rpoC, DNA-directed RNA polymerase subunit beta', Enterococcus faecalis [Q82Z41]

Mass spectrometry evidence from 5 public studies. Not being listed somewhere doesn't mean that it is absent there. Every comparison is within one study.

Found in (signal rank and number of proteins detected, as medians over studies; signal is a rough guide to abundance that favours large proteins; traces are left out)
* cultured cells: rank 26 of 1700 (3 studies, 2 to 720)
* biofilm (Proteus mirabilis with Enterococcus faecalis): rank 220 of 5000 (1 study)

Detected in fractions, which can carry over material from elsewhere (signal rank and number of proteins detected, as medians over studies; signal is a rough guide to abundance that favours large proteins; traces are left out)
* cultured cells, soluble fraction: rank 130 of 1500 (1 study)

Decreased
* 4 h vs 1 h after dilution into fresh BHI, in Enterococcus faecalis OG1RF cultures in BHI broth: 1.6× (n=3)
* 6 h vs 1 h after dilution into fresh BHI, in Enterococcus faecalis OG1RF cultures in BHI broth: 2.8× (n=3)